Title: DRG1 (Developmentally regulated GTP binding protein 1), Canis lupus

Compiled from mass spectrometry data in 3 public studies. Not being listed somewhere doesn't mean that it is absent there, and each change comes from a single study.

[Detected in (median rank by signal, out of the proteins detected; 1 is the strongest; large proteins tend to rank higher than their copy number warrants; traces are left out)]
* MDCK cells (Canis lupus familiaris with Influenza A virus) — #630 of 1300 (1 study)
* SI-6 cells (Canis lupus familiaris with Influenza A virus) — #630 of 1300 (1 study)
* endothelial colony-forming cells — #1500 of 7200 (1 study)

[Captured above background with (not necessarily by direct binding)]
* OSBP-TurboID vs wild-type cells without TurboID [streptavidin pull-downs from canine MDCK cells stably expressing OSBP-TurboID-HA vs streptavidin pull-downs from wild-type canine MDCK cells without TurboID]: 4.1× (n=3)